# Chlorocebus sabaeus CC2D1B (Coiled-coil and C2 domain containing 1B) [A0A0D9S7A2]

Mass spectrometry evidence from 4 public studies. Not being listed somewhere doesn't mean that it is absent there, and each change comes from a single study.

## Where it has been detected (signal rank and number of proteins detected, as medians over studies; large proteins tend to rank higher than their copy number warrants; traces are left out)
  Vero E6 cells [rank 2200 of 5100 (2 studies, 2000 to 2500)]
  Vero E6 cells (Chlorocebus sabaeus with Severe acute respiratory syndrome coronavirus 2) [rank 2400 of 4400 (3 studies, 2200 to 2500)]
  COS-7 cells [rank 4400 of 7900 (1 study)]